# Saccharomyces cerevisiae VSB1, Vacuolar basic amino acid transporter VSB1

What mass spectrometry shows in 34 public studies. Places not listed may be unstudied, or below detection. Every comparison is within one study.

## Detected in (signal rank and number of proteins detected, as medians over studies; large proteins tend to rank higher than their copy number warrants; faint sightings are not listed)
• cultured cells	#1900 of 3800 (23 studies, middle half 1300 to 2400)

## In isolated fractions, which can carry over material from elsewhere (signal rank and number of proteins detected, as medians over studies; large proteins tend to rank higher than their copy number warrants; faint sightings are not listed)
• cultured cells, vacuolar membrane	#140 of 2600 (1 study)
• cultured cells, vacuoles	#250 of 1200 (3 studies, 220 to 490)
• cultured cells, carbonate-washed membranes	#450 of 2900 (1 study)
• cultured cells, ER membranes, Rtn1 immunoisolation	#520 of 2300 (1 study)
• cultured cells, ER membranes, Elo3 immunoisolation	#510 of 2100 (1 study)
• cultured cells, 6,000 g pellet	#820 of 4000 (1 study)
• cultured cells, mitochondria	#830 of 2800 (1 study)
• cultured cells, crude membranes	#940 of 3500 (1 study)

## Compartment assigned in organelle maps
• vacuole	yeast cells

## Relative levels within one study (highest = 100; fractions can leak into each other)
• fractions of cultured cells: carbonate-washed membranes 100, ER membranes, Rtn1 immunoisolation 92, crude membranes 47, whole 18
• fractions of cultured cells: 6,000 g pellet 100, 3,000 g pellet 52, 12,000 g pellet 37, 1,000 g pellet 35, down to 24,000 g pellet 9

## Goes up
• nitrogen limitation (C/N 30) vs carbon limitation [Saccharomyces cerevisiae chemostat cultures at dilution rate 0.2 per hour]: 3.2× (n=2)
• nitrogen limitation (C/N 50) vs carbon limitation [Saccharomyces cerevisiae chemostat cultures at dilution rate 0.2 per hour]: 2.9× (n=2)
• nitrogen limitation (C/N 115) vs carbon limitation [Saccharomyces cerevisiae chemostat cultures at dilution rate 0.2 per hour]: 2.5× (n=2)

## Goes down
• 42 °C for 60 min vs 25 °C, Hsf1-depleted Msn2/4-deleted cells [Saccharomyces cerevisiae cells]: 2.2× (n=3)
• desiccated and rehydrated soluble fraction vs total lysate [clarified lysate of Saccharomyces cerevisiae BY4742 cells from log-phase culture]: 2.7× (n=3)

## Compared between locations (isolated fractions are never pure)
• Elo3-isolated ER membranes vs whole cell lysate [Saccharomyces cerevisiae cells expressing Elo3 bait grown in SCD complete medium]: 9.2× higher (n=3)
• Rtn1-isolated ER membranes vs whole cell lysate [Saccharomyces cerevisiae cells expressing Rtn1 bait grown in SCD complete medium]: 8.8× higher (n=3)

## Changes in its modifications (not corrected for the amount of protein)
• S100 phosphorylation (P53273): nitrogen starvation vs exponential growth, wild type [Saccharomyces cerevisiae wild-type cells grown in synthetic dextrose complete medium]: 1.6× higher (n=6)
• S102 phosphorylation (P53273): rapamycin for 1 h vs untreated, in npr1 deletion cells [Saccharomyces cerevisiae cells grown in synthetic dextrose complete medium]: 1.6× higher (n=3)
• S107 phosphorylation (P53273): rapamycin for 1 h vs untreated, in npr1 deletion cells [Saccharomyces cerevisiae cells grown in synthetic dextrose complete medium]: 2.1× lower (n=3)
• S140 phosphorylation (P53273): 8 days of starvation vs exponential growth, both untreated [Saccharomyces cerevisiae cells grown in SD medium]: 6.5× lower (n=3)
• S140 phosphorylation (P53273): heat shock vs exponential growth, both untreated [Saccharomyces cerevisiae cells grown in SD medium]: 2.4× lower (n=3)
• S140 phosphorylation (P53273): starvation vs exponential growth [Saccharomyces cerevisiae BY4741 cells]: 2× lower (n=2)
• S149 phosphorylation (P53273): rim15 deletion vs wild type, both treated with rapamycin for 1 h [Saccharomyces cerevisiae cells grown in synthetic dextrose complete medium]: 2.4× lower (n=3)
• S149 phosphorylation (P53273): rapamycin for 1 h vs untreated, in npr1 deletion cells [Saccharomyces cerevisiae cells grown in synthetic dextrose complete medium]: 1.5× higher (n=3)
• S149 phosphorylation (P53273): heat shock vs exponential growth, both untreated [Saccharomyces cerevisiae cells grown in SD medium]: 4.2× higher (n=3)
• S149 phosphorylation (P53273): starvation vs exponential growth [Saccharomyces cerevisiae BY4741 cells]: 3.6× lower (n=2)
• S152 phosphorylation (P53273): 8 days of starvation vs exponential growth, both untreated [Saccharomyces cerevisiae cells grown in SD medium]: 3.2× lower (n=3)
• S153 phosphorylation (P53273): 8 days of starvation vs exponential growth, both untreated [Saccharomyces cerevisiae cells grown in SD medium]: 4.6× lower (n=3)
• S37 phosphorylation (P53273): rapamycin for 1 h vs untreated, in npr1 deletion cells [Saccharomyces cerevisiae cells grown in synthetic dextrose complete medium]: 1.7× lower (n=3)
• S37 phosphorylation (P53273): heat shock vs exponential growth, both untreated [Saccharomyces cerevisiae cells grown in SD medium]: 2.7× higher (n=3)
• S37 phosphorylation (P53273): nitrogen starvation vs exponential growth, wild type [Saccharomyces cerevisiae wild-type cells grown in synthetic dextrose complete medium]: 1.9× lower (n=6)
• S42 phosphorylation (P53273): rapamycin for 1 h vs untreated, in npr1 deletion cells [Saccharomyces cerevisiae cells grown in synthetic dextrose complete medium]: 2× higher (n=3)
• S42 phosphorylation (P53273): 8 days of starvation vs exponential growth, both untreated [Saccharomyces cerevisiae cells grown in SD medium]: quantified only in exponential untreated (n=3)
• S42 phosphorylation (P53273): heat shock vs exponential growth, both untreated [Saccharomyces cerevisiae cells grown in SD medium]: 1.9× higher (n=3)
• S42 phosphorylation (P53273): starvation vs exponential growth [Saccharomyces cerevisiae BY4741 cells]: 6.6× lower (n=2)
• S59 phosphorylation (P53273): nitrogen starvation vs exponential growth, wild type [Saccharomyces cerevisiae wild-type cells grown in synthetic dextrose complete medium]: 2.7× higher (n=6)
• S832 phosphorylation (P53273): rim15 deletion vs wild type, both treated with rapamycin for 1 h [Saccharomyces cerevisiae cells grown in synthetic dextrose complete medium]: 2.8× higher (n=3)
• S832 phosphorylation (P53273): rapamycin for 1 h vs untreated, in npr1 deletion cells [Saccharomyces cerevisiae cells grown in synthetic dextrose complete medium]: 2.6× higher (n=3)
• S832 phosphorylation (P53273): nitrogen starvation vs exponential growth, wild type [Saccharomyces cerevisiae wild-type cells grown in synthetic dextrose complete medium]: 2.3× lower (n=6)
• S842 phosphorylation (P53273): rapamycin for 1 h vs untreated, in npr1 deletion cells [Saccharomyces cerevisiae cells grown in synthetic dextrose complete medium]: 1.8× higher (n=3)
• S842 phosphorylation (P53273): nitrogen starvation vs exponential growth, wild type [Saccharomyces cerevisiae wild-type cells grown in synthetic dextrose complete medium]: 1.7× lower (n=6)
• S842 phosphorylation (P53273): starvation vs exponential growth [Saccharomyces cerevisiae BY4741 cells]: 8.1× lower (n=2)
• S95 phosphorylation (P53273): nitrogen starvation vs exponential growth, wild type [Saccharomyces cerevisiae wild-type cells grown in synthetic dextrose complete medium]: 1.8× lower (n=6)